**Staphylococcus aureus AA_permease domain-containing protein (SAOUHSC_01326)**

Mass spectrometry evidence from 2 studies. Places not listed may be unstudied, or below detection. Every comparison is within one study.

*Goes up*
- ciprofloxacin-resistant Staphylococcus aureus (strain NCTC 8325 background); A549 cell infection environment vs TSB medium: 1.6x (n=3)

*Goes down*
- Staphylococcus aureus USA300 JE2 strains grown in Mueller-Hinton broth; monensin-resistant mutant 1 vs susceptible parent strain: 1.7x (n=2)
- Staphylococcus aureus USA300 JE2 strains grown in Mueller-Hinton broth; monensin-resistant mutant 2 vs susceptible parent strain: 1.8x (n=2)
- Staphylococcus aureus USA300 JE2 strains grown in Mueller-Hinton broth; monensin-resistant mutant 3 vs susceptible parent strain: 1.8x (n=2)
- Staphylococcus aureus USA300 JE2 strains grown in Mueller-Hinton broth; monensin-resistant mutant 4 vs susceptible parent strain: 1.6x (n=2)